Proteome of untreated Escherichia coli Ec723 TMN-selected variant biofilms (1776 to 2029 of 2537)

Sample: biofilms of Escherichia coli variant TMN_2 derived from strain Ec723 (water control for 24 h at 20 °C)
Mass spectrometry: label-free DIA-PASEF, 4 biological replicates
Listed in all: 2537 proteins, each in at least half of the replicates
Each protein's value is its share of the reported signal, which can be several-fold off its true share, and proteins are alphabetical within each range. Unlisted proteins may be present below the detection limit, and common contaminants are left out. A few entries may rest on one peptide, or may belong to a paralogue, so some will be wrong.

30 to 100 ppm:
gene_name,protein_name
deoR,Deoxyribose operon repressor
entB,Enterobactin synthase component B
entF,Enterobactin synthase component F
exbB,Biopolymer transport protein ExbB
fepA,Ferrienterobactin receptor
fliI,Flagellum-specific ATP synthase
fliP,Flagellar biosynthetic protein FliP
frlR,Probable fructoselysine utilization operon transcriptional repressor
gfcE,Putative polysaccharide export protein GfcE
glcD,Glycolate oxidase subunit GlcD
hmp,Flavohemoprotein
ispD,2-C-methyl-D-erythritol 4-phosphate cytidylyltransferase
kdsC,3-deoxy-D-manno-octulosonate 8-phosphate phosphatase KdsC
kdsD,Arabinose 5-phosphate isomerase KdsD
lsrF,"3-hydroxy-5-phosphonooxypentane-2,4-dione thiolase"
mepA,Penicillin-insensitive murein endopeptidase
nhoA,Arylamine N-acetyltransferase
nrdD,Anaerobic ribonucleoside-triphosphate reductase
panE,2-dehydropantoate 2-reductase
phoU,Phosphate-specific transport system accessory protein PhoU
tdcB,L-threonine dehydratase catabolic TdcB
tusC,Protein TusC
xseB,Exodeoxyribonuclease 7 small subunit
yafK,"Putative L,D-transpeptidase YafK"
yafV,Omega-amidase YafV
ydjL,Uncharacterized zinc-type alcohol dehydrogenase-like protein YdjL
yeiG,S-formylglutathione hydrolase YeiG
yfhG,Uncharacterized protein YfhG
ygeA,Broad specificity amino-acid racemase YgeA
yijO,Uncharacterized HTH-type transcriptional regulator YijO
yjhP,Uncharacterized protein YjhP
yjiL,Uncharacterized protein YjiL
yliI,Aldose sugar dehydrogenase YliI
ymjA,Uncharacterized protein YmjA
yncG,Uncharacterized GST-like protein YncG
yoaA,ATP-dependent DNA helicase YoaA
yrfG,GMP/IMP nucleotidase YrfG

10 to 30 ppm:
symbol,description
acrR,HTH-type transcriptional regulator AcrR
ade,Adenine deaminase
agp,Glucose-1-phosphatase
amiD,N-acetylmuramoyl-L-alanine amidase AmiD
ampC,Beta-lactamase
ampE,Protein AmpE
anmK,Anhydro-N-acetylmuramic acid kinase
araA,L-arabinose isomerase
argC,N-acetyl-gamma-glutamyl-phosphate reductase
argH,Argininosuccinate lyase
arnT,Undecaprenyl phosphate-alpha-4-amino-4-deoxy-L-arabinose arabinosyl transferase
artQ,Arginine ABC transporter permease protein ArtQ
asnC,Regulatory protein AsnC
atpC,ATP synthase epsilon chain
basS,Sensor protein BasS
bioA,Adenosylmethionine-8-amino-7-oxononanoate aminotransferase
bioB,Biotin synthase
bioH,Pimeloyl-[acyl-carrier protein] methyl ester esterase
bluF,Blue light- and temperature-regulated antirepressor BluF
btuD,Vitamin B12 import ATP-binding protein BtuD
cbl,HTH-type transcriptional regulator cbl
ccmE,Cytochrome c-type biogenesis protein CcmE
cdaR,Carbohydrate diacid regulator
cdh,CDP-diacylglycerol pyrophosphatase
cecR,HTH-type transcriptional dual regulator CecR
cedA,Cell division activator CedA
cfa,Cyclopropane-fatty-acyl-phospholipid synthase
cheB,Protein-glutamate methylesterase/protein-glutamine glutaminase
cheZ,Protein phosphatase CheZ
chiA,Probable bifunctional chitinase/lysozyme
cirA,Colicin I receptor
clcA,H(+)/Cl(-) exchange transporter ClcA
clpP,ATP-dependent Clp protease proteolytic subunit
cusA,Cation efflux system protein CusA
dauA,C4-dicarboxylic acid transporter DauA
dctR,HTH-type transcriptional regulator DctR
dcuR,Transcriptional regulatory protein DcuR
decR,DNA-binding transcriptional activator DecR
dedA,Protein DedA
dgcM,Diguanylate cyclase DgcM
dgcQ,Probable diguanylate cyclase DgcQ
dgoR,Galactonate operon transcriptional repressor
digH,Glycosyl hydrolase DigH
dinJ,Antitoxin DinJ
dnaE,DNA polymerase III subunit alpha
dnaG,DNA primase
dpiA,Transcriptional regulatory protein DpiA
dtd,D-aminoacyl-tRNA deacylase
dusC,tRNA-dihydrouridine(16) synthase
dxr,1-deoxy-D-xylulose 5-phosphate reductoisomerase
eutB,Ethanolamine ammonia-lyase large subunit
fhlA,Formate hydrogenlyase transcriptional activator FhlA
fhuC,Iron(3+)-hydroxamate import ATP-binding protein FhuC
flgG,Flagellar basal-body rod protein FlgG
flhE,Flagellar protein FlhE
fliA,RNA polymerase sigma factor FliA
folB,Dihydroneopterin aldolase
fsr,Fosmidomycin resistance protein
fxsA,UPF0716 protein FxsA
gadE,Transcriptional regulator GadE
gadW,HTH-type transcriptional regulator GadW
glcE,Glycolate oxidase subunit GlcE
glpG,Rhomboid protease GlpG
gsk,Guanosine-inosine kinase
gudD,Glucarate dehydratase
hcxB,Hydroxycarboxylate dehydrogenase B
hdfR,HTH-type transcriptional regulator HdfR
helD,DNA helicase IV
hipA,Serine/threonine-protein kinase toxin HipA
hslR,Heat shock protein 15
hspQ,Heat shock protein HspQ
hycB,Formate hydrogenlyase subunit 2
hycG,Formate hydrogenlyase subunit 7
hypA,Hydrogenase maturation factor HypA
iap,Alkaline phosphatase isozyme conversion protein
ispB,Octaprenyl diphosphate synthase
kdpE,KDP operon transcriptional regulatory protein KdpE
kduD,2-dehydro-3-deoxy-D-gluconate 5-dehydrogenase
kefC,Glutathione-regulated potassium-efflux system protein KefC
kefF,Glutathione-regulated potassium-efflux system ancillary protein KefF
ldcA,Murein tetrapeptide carboxypeptidase
leuA,2-isopropylmalate synthase
lhgD,L-2-hydroxyglutarate dehydrogenase
lipB,Octanoyltransferase
lolE,Lipoprotein-releasing system transmembrane protein LolE
lptC,Lipopolysaccharide export system protein LptC
lsrR,Transcriptional regulator LsrR
lysA,Diaminopimelate decarboxylase
mazG,Nucleoside triphosphate pyrophosphohydrolase
mdlA,Multidrug resistance-like ATP-binding protein MdlA
mdtA,Multidrug resistance protein MdtA
melB,Melibiose permease
metN,Methionine import ATP-binding protein MetN
mgsA,Methylglyoxal synthase
mhpR,DNA-binding transcriptional activator MhpR
mltG,Endolytic murein transglycosylase
mnmC,tRNA 5-methylaminomethyl-2-thiouridine biosynthesis bifunctional protein MnmC
mntR,Transcriptional regulator MntR
mobB,Molybdopterin-guanine dinucleotide biosynthesis adapter protein
mraY,Phospho-N-acetylmuramoyl-pentapeptide-transferase
mtlR,Mannitol operon repressor
murR,HTH-type transcriptional regulator MurR
nanK,N-acetylmannosamine kinase
nanM,N-acetylneuraminate epimerase
narI,Respiratory nitrate reductase 1 gamma chain
narP,Nitrate/nitrite response regulator protein NarP
narU,Nitrate/nitrite transporter NarU
narV,Respiratory nitrate reductase 2 gamma chain
narX,Nitrate/nitrite sensor protein NarX
nrdG,Anaerobic ribonucleoside-triphosphate reductase-activating protein
nudC,NAD-capped RNA hydrolase NudC
nuoL,NADH-quinone oxidoreductase subunit L
opgE,Phosphoethanolamine transferase OpgE
otnI,2-oxo-tetronate isomerase
paaZ,Bifunctional protein PaaZ
panZ,PanD regulatory factor
paoA,Aldehyde oxidoreductase iron-sulfur-binding subunit PaoA
paoB,Aldehyde oxidoreductase FAD-binding subunit PaoB
pbpG,D-alanyl-D-alanine endopeptidase
perM,Putative permease PerM
phoQ,Sensor protein PhoQ
plaP,Low-affinity putrescine importer PlaP
pqiC,Intermembrane transport lipoprotein PqiC
preA,NAD-dependent dihydropyrimidine dehydrogenase subunit PreA
priA,Replication restart protein PriA
priB,Replication restart protein PriB
priC,Replication restart protein PriC
puuD,Gamma-glutamyl-gamma-aminobutyrate hydrolase PuuD
puuE,4-aminobutyrate aminotransferase PuuE
ratA,Ribosome association toxin RatA
ratB,UPF0125 protein RatB
rbsD,D-ribose pyranase
recB,RecBCD enzyme subunit RecB
recC,RecBCD enzyme subunit RecC
rimI,[Ribosomal protein bS18]-alanine N-acetyltransferase
rlmD,23S rRNA (uracil(1939)-C(5))-methyltransferase RlmD
rnm,5'-3' exoribonuclease Rnm
rpoH,RNA polymerase sigma factor RpoH
sapB,Putrescine export system permease protein SapB
sapD,Putrescine export system ATP-binding protein SapD
sapF,Putrescine export system ATP-binding protein SapF
sbmA,Peptide antibiotic transporter SbmA
scpB,Methylmalonyl-CoA decarboxylase
sdaC,Serine transporter SdaC
slmA,Nucleoid occlusion factor SlmA
sufE,Cysteine desulfuration protein SufE
tapT,tRNA-uridine aminocarboxypropyltransferase
tdcC,Threonine/serine transporter TdcC
tdk,Thymidine kinase
tilS,tRNA(Ile)-lysidine synthase
tonB,Protein TonB
trmD,tRNA (guanine-N(1)-)-methyltransferase
trpE,Anthranilate synthase component 1
trpGD,Bifunctional protein TrpGD
truC,tRNA pseudouridine synthase C
tusD,Sulfurtransferase TusD
tusE,Sulfurtransferase TusE
uacR,Putative uric acid sigma-54-dependent transcriptional regulator UacR
ubiV,Ubiquinone biosynthesis protein UbiV
ulaD,3-keto-L-gulonate-6-phosphate decarboxylase UlaD
waaC,Lipopolysaccharide heptosyltransferase 1
xdhB,Putative xanthine dehydrogenase FAD-binding subunit XdhB
xdhC,Putative xanthine dehydrogenase iron-sulfur-binding subunit XdhC
yafS,Uncharacterized protein YafS
ybaL,Putative cation/proton antiporter YbaL
ybdG,Mechanosensing system component YbdG
ybgC,Acyl-CoA thioester hydrolase YbgC
ybhF,Probable multidrug ABC transporter ATP-binding protein YbhF
ybjD,Uncharacterized protein YbjD
ybjX,Uncharacterized protein YbjX
yccS,Inner membrane protein YccS
yciT,Uncharacterized HTH-type transcriptional regulator YciT
ycjF,UPF0283 membrane protein YcjF
ycjW,Uncharacterized HTH-type transcriptional regulator YcjW
ydbL,Probable chaperone-like protein YdbL
ydcI,Uncharacterized HTH-type transcriptional regulator YdcI
ydcR,Uncharacterized HTH-type transcriptional regulator YdcR
ydfK,Cold shock protein YdfK
ydjH,Uncharacterized sugar kinase YdjH
ydjZ,TVP38/TMEM64 family inner membrane protein YdjZ
yebE,Inner membrane protein YebE
yebG,Uncharacterized protein YebG
yedD,Uncharacterized lipoprotein YedD
yefM,Antitoxin YefM
yegV,Uncharacterized sugar kinase YegV
yehD,Uncharacterized fimbrial-like protein YehD
yejA,Uncharacterized protein YejA
yfeW,Putative D-alanyl-D-alanine carboxypeptidase
yfgJ,Uncharacterized protein YfgJ
ygdG,Flap endonuclease Xni
ygeR,Uncharacterized lipoprotein YgeR
ygeX,Diaminopropionate ammonia-lyase
ygfA,5-formyltetrahydrofolate cyclo-ligase
ygfX,Inner membrane protein YgfX
yggU,UPF0235 protein YggU
ygiS,Probable deoxycholate-binding periplasmic protein YgiS
yhdZ,Uncharacterized amino-acid ABC transporter ATP-binding protein YhdZ
yibT,Uncharacterized protein YibT
yigZ,IMPACT family member YigZ
yihL,Uncharacterized HTH-type transcriptional regulator YihL
yihM,Uncharacterized protein YihM
yjhG,D-xylonate dehydratase YjhG
yjjA,Uncharacterized protein YjjA
yjjI,Uncharacterized protein YjjI
yjjU,Uncharacterized protein YjjU
ymgD,Uncharacterized protein YmgD
ynfB,UPF0482 protein YnfB
ynfC,UPF0257 lipoprotein YnfC
ynfF,Probable dimethyl sulfoxide reductase chain YnfF
ynjD,Uncharacterized ABC transporter ATP-binding protein YnjD
yobH,Uncharacterized protein YobH
yojI,ABC transporter ATP-binding/permease protein YojI
yqiA,Esterase YqiA
yraQ,UPF0718 protein YraQ
yrfF,Putative membrane protein IgaA homolog
zinT,Metal-binding protein ZinT
zntR,HTH-type transcriptional regulator ZntR